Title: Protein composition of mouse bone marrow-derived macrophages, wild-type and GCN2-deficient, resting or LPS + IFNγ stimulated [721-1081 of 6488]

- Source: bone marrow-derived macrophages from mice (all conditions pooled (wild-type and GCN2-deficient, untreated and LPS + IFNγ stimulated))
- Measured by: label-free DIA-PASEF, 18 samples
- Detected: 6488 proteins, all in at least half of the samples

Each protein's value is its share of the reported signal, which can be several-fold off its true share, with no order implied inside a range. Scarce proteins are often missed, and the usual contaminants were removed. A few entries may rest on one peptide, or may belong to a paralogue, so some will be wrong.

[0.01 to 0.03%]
- 5031439G07Rik, RIKEN cDNA 5031439G07 gene
- Aaas, Aladin
- Acaa2, 3-ketoacyl-CoA thiolase, mitochondrial
- Acads, Short-chain specific acyl-CoA dehydrogenase, mitochondrial
- Acat1, Acetyl-CoA acetyltransferase, mitochondrial
- Acat2, Acetyl-CoA acetyltransferase, cytosolic
- Acly, ATP-citrate synthase
- Acot7, Cytosolic acyl coenzyme A thioester hydrolase
- Acp2, Lysosomal acid phosphatase
- Actn1, Alpha-actinin-1
- Actr1a, Alpha-centractin
- Adgre1, Adhesion G protein-coupled receptor E1
- Adprh, ADP-ribosylhydrolase ARH1
- Adprs, ADP-ribosylhydrolase ARH3
- Adss2, Adenylosuccinate synthetase isozyme 2
- Aga, N(4)-(beta-N-acetylglucosaminyl)-L-asparaginase
- Aimp1, Aminoacyl tRNA synthase complex-interacting multifunctional protein 1
- Ak3, GTP:AMP phosphotransferase AK3, mitochondrial
- Akr1b10, Aldo-keto reductase family 1, member B10 (aldose reductase)
- Akr1b8, Aldose reductase-related protein 2
- Alcam, CD166 antigen
- Aldh3b1, Aldehyde dehydrogenase family 3 member B1
- Aldoc, Fructose-bisphosphate aldolase C
- Anxa11, Annexin A11
- Ap1b1, AP-1 complex subunit beta-1
- Ap1g1, AP-1 complex subunit gamma-1
- Ap3d1, AP-3 complex subunit delta-1
- Api5, Apoptosis inhibitor 5
- Apoe, Apolipoprotein E
- Arhgap1, Rho GTPase-activating protein 1
- Arl8a, ADP-ribosylation factor-like protein 8A
- Atp2a3, Calcium-transporting ATPase
- Atp2b1, Plasma membrane calcium-transporting ATPase 1
- Atp5pb, ATP synthase peripheral stalk subunit b, mitochondrial
- Atp5pf, ATP synthase peripheral stalk subunit F6, mitochondrial
- Atp6ap1, V-type proton ATPase subunit S1
- Atp6v0a1, V-type proton ATPase 116 kDa subunit a 1
- Atp6v1d, V-type proton ATPase subunit D
- Banf1, Barrier-to-autointegration factor
- Bax, Apoptosis regulator BAX
- Bcat2, Branched-chain-amino-acid aminotransferase, mitochondrial
- Bin1, Myc box-dependent-interacting protein 1
- Bub3, Mitotic checkpoint protein BUB3
- Bzw1, eIF5-mimic protein 2
- C1qbp, Complement component 1 Q subcomponent-binding protein, mitochondrial
- C3, Complement C3
- Cand1, Cullin-associated NEDD8-dissociated protein 1
- Casp1, Caspase-1
- Cct5, T-complex protein 1 subunit epsilon
- Cd36, Platelet glycoprotein 4
- Cd40, Tumor necrosis factor receptor superfamily member 5
- Cd47, Leukocyte surface antigen CD47
- Cd74, H-2 class II histocompatibility antigen gamma chain
- Cdkn2c, Cyclin-dependent kinase 4 inhibitor C
- Chmp2a, Charged multivesicular body protein 2a
- Chmp4b, Charged multivesicular body protein 4b
- Cnpy2, Protein canopy homolog 2
- Colgalt1, Procollagen galactosyltransferase 1
- Comt, Catechol O-methyltransferase
- Copb1, Coatomer subunit beta
- Copg1, Coatomer subunit gamma-1
- Cpne2, Copine-2
- Cse1l, Exportin-2
- Csk, Tyrosine-protein kinase CSK
- Cyb5r1, NADH-cytochrome b5 reductase 1
- Dctn2, Dynactin subunit 2
- Ddb1, DNA damage-binding protein 1
- Ddx1, ATP-dependent RNA helicase DDX1
- Ddx17, Probable ATP-dependent RNA helicase DDX17
- Ddx21, Nucleolar RNA helicase 2
- Ddx39b, Spliceosome RNA helicase Ddx39b
- Ddx6, Probable ATP-dependent RNA helicase DDX6
- Decr1, 2,4-dienoyl-CoA reductase [(3E)-enoyl-CoA-producing], mitochondrial
- Dhrs1, Dehydrogenase/reductase SDR family member 1
- Dhx15, ATP-dependent RNA helicase DHX15
- Dhx9, DEAH box protein 9
- Diaph1, Protein diaphanous homolog 1
- Dnaja2, DnaJ homolog subfamily A member 2
- Dnajb11, DnaJ homolog subfamily B member 11
- Dnm1l, Dynamin-1-like protein
- Dnm2, Dynamin GTPase
- Dnpep, Aspartyl aminopeptidase
- Dock2, Dedicator of cytokinesis protein 2
- Dpp3, Dipeptidyl peptidase 3
- Echs1, Enoyl-CoA hydratase, mitochondrial
- Edc4, Enhancer of mRNA-decapping protein 4
- Eea1, Early endosome antigen 1
- Ehd3, EH domain-containing protein 3
- Eif1b, Eukaryotic translation initiation factor 1b
- Eif2s2, Eukaryotic translation initiation factor 2 subunit 2
- Eif3b, Eukaryotic translation initiation factor 3 subunit B
- Eif3c, Eukaryotic translation initiation factor 3 subunit C
- Eif3d, Eukaryotic translation initiation factor 3 subunit D
- Eif3e, Eukaryotic translation initiation factor 3 subunit E
- Eif4a3, Eukaryotic initiation factor 4A-III
- Eif4b, Eukaryotic translation initiation factor 4B
- Eif4g1, Eukaryotic translation initiation factor 4 gamma 1
- Eif4h, Eukaryotic translation initiation factor 4H
- Eif6, Eukaryotic translation initiation factor 6
- Elavl1, ELAV-like protein 1
- Elmo1, Engulfment and cell motility protein 1
- Elob, Elongin-B
- Eprs1, Bifunctional glutamate/proline--tRNA ligase
- Eral1, GTPase Era, mitochondrial
- Erap1, Endoplasmic reticulum aminopeptidase 1
- Etf1, Eukaryotic peptide chain release factor subunit 1
- Evl, Ena/VASP-like protein
- Ewsr1, RNA-binding protein EWS
- Exoc8, Exocyst complex component 8
- Fabp3, Fatty acid-binding protein, heart
- Fam136a, Protein FAM136A
- Farsb, Phenylalanine--tRNA ligase beta subunit
- Fbl, rRNA 2'-O-methyltransferase fibrillarin
- Fcgr2, Low affinity immunoglobulin gamma Fc region receptor II
- Fcgr3, Low affinity immunoglobulin gamma Fc region receptor III
- Fen1, Flap endonuclease 1
- Flnb, Filamin-B
- Fmnl1, Formin-like protein 1
- Fnbp1, Formin-binding protein 1
- Folr2, Folate receptor beta
- Fyb1, FYN-binding protein 1
- Galns, N-acetylgalactosamine-6-sulfatase
- Gars1, Glycine--tRNA ligase
- Gbp9, Guanylate-binding protein 9
- Git2, ARF GTPase-activating protein GIT2
- Gk, Glycerol kinase
- Glrx3, Glutaredoxin-3
- Gls, Glutaminase kidney isoform, mitochondrial
- Gltp, Glycolipid transfer protein
- Gm43738, Predicted gene 43738
- Gm4951, Interferon-gamma-inducible GTPase Ifgga2 protein
- Gmfb, Glia maturation factor beta
- Gmfg, Glia maturation factor gamma
- Gmpr2, GMP reductase 2
- Gna13, Guanine nucleotide-binding protein subunit alpha-13
- Gnaq, Guanine nucleotide-binding protein G(q) subunit alpha
- Gnl3, Guanine nucleotide-binding protein-like 3
- Golph3l, Golgi phosphoprotein 3-like
- Gorasp2, Golgi reassembly-stacking protein 2
- Gsdmd, Gasdermin-D
- Gstp1, Glutathione S-transferase P 1
- Gvin1, Interferon-induced very large GTPase 1
- Gyg, Glycogenin
- Gyg1, Glycogenin-1
- Hck, Tyrosine-protein kinase HCK
- Hgsnat, Heparan-alpha-glucosaminide N-acetyltransferase
- Hm13, Signal peptide peptidase
- Hp1bp3, Heterochromatin protein 1-binding protein 3
- Hpse, Heparanase
- Hspa4, Heat shock 70 kDa protein 4
- Hyou1, Hypoxia up-regulated protein 1
- Ifi211, Interferon-activable protein 211
- Ifit1, Antiviral innate immune response effector IFIT1
- Ifit2, Ifit2 protein
- Ifit3, Interferon-induced protein with tetratricopeptide repeats 3
- Inpp5d, Phosphatidylinositol 3,4,5-trisphosphate 5-phosphatase 1
- Ipo5, Importin-5
- Iqgap2, Ras GTPase-activating-like protein IQGAP2
- Iqgap3, IQ motif-containing GTPase-activating protein 3
- Kars1, Lysine--tRNA ligase
- Kcnab2, K(+) channel subunit beta-2
- Lap3, Cytosol aminopeptidase
- Lbr, Delta(14)-sterol reductase LBR
- Lsp1, Lymphocyte-specific protein 1
- Lta4h, Leukotriene A-4 hydrolase
- Manba, Beta-mannosidase
- Manf, Mesencephalic astrocyte-derived neurotrophic factor
- Map2k2, Dual-specificity mitogen-activated protein kinase kinase 2
- Mcm3, DNA replication licensing factor MCM3
- Mesd, LRP chaperone MESD
- Mgat1, Alpha-1,3-mannosyl-glycoprotein 2-beta-N-acetylglucosaminyltransferase
- Mien1, Migration and invasion enhancer 1
- Mlec, Malectin
- Msr1, Macrophage scavenger receptor types I and II
- Mtch2, Mitochondrial carrier homolog 2
- Mthfd1, C-1-tetrahydrofolate synthase, cytoplasmic
- Mtor, Serine/threonine-protein kinase mTOR
- Myl6b, Myosin light chain 6B
- Myof, Myoferlin
- Naga, Alpha-N-acetylgalactosaminidase
- Nagk, N-acetyl-D-glucosamine kinase
- Nap1l4, Nucleosome assembly protein 1-like 4
- Naxe, NAD(P)H-hydrate epimerase
- Ncf4, Neutrophil cytosol factor 4
- Ncln, BOS complex subunit NCLN
- Ndufb11, NADH dehydrogenase [ubiquinone] 1 beta subcomplex subunit 11, mitochondrial
- Ndufb6, NADH dehydrogenase [ubiquinone] 1 beta subcomplex subunit 6
- Ndufs1, NADH-ubiquinone oxidoreductase 75 kDa subunit, mitochondrial
- Necap2, Adaptin ear-binding coat-associated protein 2
- Nedd8, Ubiquitin-like protein NEDD8
- Nek7, Serine/threonine-protein kinase Nek7
- Nfkb1, Nuclear factor NF-kappa-B p105 subunit
- Nherf1, Na(+)/H(+) exchange regulatory cofactor NHE-RF1
- Nkrf, NF-kappa-B-repressing factor
- Nos2, Nitric oxide synthase, inducible
- Npepps, Puromycin-sensitive aminopeptidase
- Nqo2, Ribosyldihydronicotinamide dehydrogenase [quinone]
- Nras, GTPase NRas
- Nudcd1, NudC domain-containing protein 1
- Nup93, Nuclear pore complex protein Nup93
- Oas3, 2'-5'-oligoadenylate synthase 3
- Oasl1, 2'-5'-oligoadenylate synthase-like protein 1
- Oat, Ornithine aminotransferase, mitochondrial
- Ogdh, 2-oxoglutarate dehydrogenase complex component E1
- Ola1, Obg-like ATPase 1
- Osbpl8, Oxysterol-binding protein-related protein 8
- Otub1, Ubiquitin thioesterase OTUB1
- Pacsin2, Protein kinase C and casein kinase substrate in neurons protein 2
- Pafah1b1, Platelet-activating factor acetylhydrolase IB subunit beta
- Pafah1b2, Platelet-activating factor acetylhydrolase IB subunit alpha2
- Pafah1b3, Platelet-activating factor acetylhydrolase IB subunit alpha1
- Paics, Bifunctional phosphoribosylaminoimidazole carboxylase/phosphoribosylaminoimidazole succinocarboxamide synthetase
- Pak2, Serine/threonine-protein kinase PAK 2
- Parp9, Protein mono-ADP-ribosyltransferase PARP9
- Pck2, Phosphoenolpyruvate carboxykinase [GTP], mitochondrial
- Pdhb, Pyruvate dehydrogenase E1 component subunit beta, mitochondrial
- Pgrmc1, Membrane-associated progesterone receptor component 1
- Phgdh, D-3-phosphoglycerate dehydrogenase
- Picalm, Phosphatidylinositol-binding clathrin assembly protein
- Pkn1, Serine/threonine-protein kinase N1
- Plbd2, Putative phospholipase B-like 2
- Plxnb2, Plexin-B2
- Plxnd1, Plexin-D1
- Ppp1ca, Serine/threonine-protein phosphatase PP1-alpha catalytic subunit
- Prkacb, cAMP-dependent protein kinase catalytic subunit beta
- Prkar1a, cAMP-dependent protein kinase type I-alpha regulatory subunit
- Prkcd, Protein kinase C delta type
- Prmt1, Protein arginine N-methyltransferase 1
- Prpf19, Pre-mRNA-processing factor 19
- Psat1, Phosphoserine aminotransferase
- Psma6, Proteasome subunit alpha type-6
- Psmb3, Proteasome subunit beta type-3
- Psmb4, Proteasome subunit beta type-4
- Psmb6, Proteasome subunit beta type-6
- Psmb7, Proteasome subunit beta type-7
- Psmb8, Proteasome subunit beta type-8
- Psmc5, 26S proteasome regulatory subunit 8
- Psmd1, 26S proteasome non-ATPase regulatory subunit 1
- Psmd11, 26S proteasome non-ATPase regulatory subunit 11
- Psmd12, 26S proteasome non-ATPase regulatory subunit 12
- Psmd14, 26S proteasome non-ATPase regulatory subunit 14
- Psmd3, 26S proteasome non-ATPase regulatory subunit 3
- Psmd4, 26S proteasome non-ATPase regulatory subunit 4
- Psmd5, 26S proteasome non-ATPase regulatory subunit 5
- Psmd6, 26S proteasome non-ATPase regulatory subunit 6
- Psmd7, 26S proteasome non-ATPase regulatory subunit 7
- Pstpip1, Proline-serine-threonine phosphatase-interacting protein 1
- Ptgr1, Prostaglandin reductase 1
- Ptk2b, Non-specific protein-tyrosine kinase
- Ptpa, Serine/threonine-protein phosphatase 2A activator
- Pyhin1, Pyrin and HIN domain-containing protein 1
- Qars1, Glutamine--tRNA ligase
- Qdpr, Dihydropteridine reductase
- Qki, KH domain-containing RNA-binding protein QKI
- Rab18, Ras-related protein Rab-18
- Rab2b, Ras-related protein Rab-2B
- Rab32, Ras-related protein Rab-32
- Rab35, Ras-related protein Rab-35
- Rad23a, UV excision repair protein RAD23 homolog A
- Ralb, Ras-related protein Ral-B
- Rars1, Arginine--tRNA ligase, cytoplasmic
- Rassf2, Ras association domain-containing protein 2
- Rbm47, RNA-binding protein 47
- Rbmx, RNA-binding motif protein, X chromosome
- Rcc1, Regulator of chromosome condensation
- Rnf213, E3 ubiquitin-protein ligase RNF213
- Rpl34, Large ribosomal subunit protein eL34
- Rpl36, Large ribosomal subunit protein eL36
- Rpl38, Large ribosomal subunit protein eL38
- Rps17, Small ribosomal subunit protein eS17
- Rps23, Small ribosomal subunit protein uS12
- Rps6ka3, Ribosomal protein S6 kinase alpha-3
- Rragc, Ras-related GTP-binding protein C
- Rrbp1, Ribosome-binding protein 1
- Rtcb, RNA-splicing ligase RtcB homolog
- S100a13, Protein S100-A13
- Sap18, Histone deacetylase complex subunit SAP18
- Sars1, Serine--tRNA ligase, cytoplasmic
- Sdad1, Protein SDA1 homolog
- Sdha, Succinate dehydrogenase [ubiquinone] flavoprotein subunit, mitochondrial
- Sdhd, Succinate dehydrogenase [ubiquinone] cytochrome b small subunit, mitochondrial
- Sec11a, Signal peptidase complex catalytic subunit SEC11A
- Sec22b, Vesicle-trafficking protein SEC22b
- Sec31a, Protein transport protein Sec31A
- Sec61a1, Protein transport protein Sec61 subunit alpha isoform 1
- Sepsecs, O-phosphoseryl-tRNA(Sec) selenium transferase
- Septin11, Septin-11
- Septin7, Septin
- Sf3b1, Splicing factor 3B subunit 1
- Sf3b2, Splicing factor 3B subunit 2
- Sh3gl1, Endophilin-A2
- Slc25a1, Tricarboxylate transport protein, mitochondrial
- Slc25a12, Electrogenic aspartate/glutamate antiporter SLC25A12, mitochondrial
- Slc25a13, Electrogenic aspartate/glutamate antiporter SLC25A13, mitochondrial
- Slc25a24, Mitochondrial adenyl nucleotide antiporter SLC25A24
- Slc7a8, Large neutral amino acids transporter small subunit 2
- Slfn5, Schlafen family member 5
- Slk, STE20-like serine/threonine-protein kinase
- Smchd1, Structural maintenance of chromosomes flexible hinge domain-containing protein 1
- Smpdl3a, Cyclic GMP-AMP phosphodiesterase SMPDL3A
- Snap23, Synaptosomal-associated protein 23
- Snu13, NHP2-like protein 1
- Snx9, Sorting nexin-9
- Sord, Sorbitol dehydrogenase
- Sp100, Nuclear autoantigen Sp-100
- Spata31f1b/Spata31f1c/Spata31f1d, Spermatogenesis-associated protein 31F1B
- Srm, Spermidine synthase
- Srrt, Serrate RNA effector molecule homolog
- Srsf5, Serine/arginine-rich splicing factor 5
- Stab1, Stabilin-1
- Stat3, Signal transducer and activator of transcription 3
- Stk24, Serine/threonine-protein kinase 24
- Stk4, Serine/threonine-protein kinase 4
- Strap, Serine-threonine kinase receptor-associated protein
- Sts, Steryl-sulfatase
- Stxbp2, Syntaxin-binding protein 2
- Sucla2, Succinate--CoA ligase [ADP-forming] subunit beta, mitochondrial
- Sugt1, Protein SGT1 homolog
- Sumo3, Small ubiquitin-related modifier 3
- Syk, Tyrosine-protein kinase SYK
- Syncrip, Heterogeneous nuclear ribonucleoprotein Q
- Syngr1, Synaptogyrin-1
- Synj1, Phosphoinositide 5-phosphatase
- Tap1, Antigen peptide transporter 1
- Tbca, Tubulin-specific chaperone A
- Timm13, Mitochondrial import inner membrane translocase subunit Tim13
- Tlr7, Toll-like receptor 7
- Tmed5, Transmembrane emp24 domain-containing protein 5
- Tmem106a, Transmembrane protein 106A
- Tmem43, Transmembrane protein 43
- Tmod3, Tropomodulin-3
- Tmsb10, Thymosin beta-10
- Tmx3, Protein disulfide-isomerase TMX3
- Tor1aip1, Torsin-1A-interacting protein 1
- Trim28, Transcription intermediary factor 1-beta
- Trpv2, Transient receptor potential cation channel subfamily V member 2
- Tubb6, Tubulin beta-6 chain
- Txndc5, Thioredoxin domain-containing protein 5
- Txnl1, Thioredoxin-like protein 1
- U2af1, Splicing factor U2AF 35 kDa subunit
- U2af2, Splicing factor U2AF 65 kDa subunit
- Ube2k, Ubiquitin-conjugating enzyme E2 K
- Ubr4, E3 ubiquitin-protein ligase UBR4
- Ufd1, Ubiquitin recognition factor in ER-associated degradation protein 1
- Ufm1, Ubiquitin-fold modifier 1
- Unc93b1, Protein unc-93 homolog B1
- Uqcrb, Cytochrome b-c1 complex subunit 7
- Uqcrc2, Cytochrome b-c1 complex subunit 2, mitochondrial
- Uqcrq, Cytochrome b-c1 complex subunit 8
- Usp14, Ubiquitin carboxyl-terminal hydrolase 14
- Usp9x, Ubiquitin carboxyl-terminal hydrolase 9X
- Vcl, Vinculin
- Vta1, Vacuolar protein sorting-associated protein VTA1 homolog
- Wars1, Tryptophan--tRNA ligase, cytoplasmic
- Was, Actin nucleation-promoting factor WAS
- Wipf1, WAS/WASL-interacting protein family member 1
- Xpo1, Exportin-1
- Ybx1, Y-box-binding protein 1
- Ywhaq, 14-3-3 protein theta
- Zbp1, Z-DNA-binding protein 1
- Zyx, Zyxin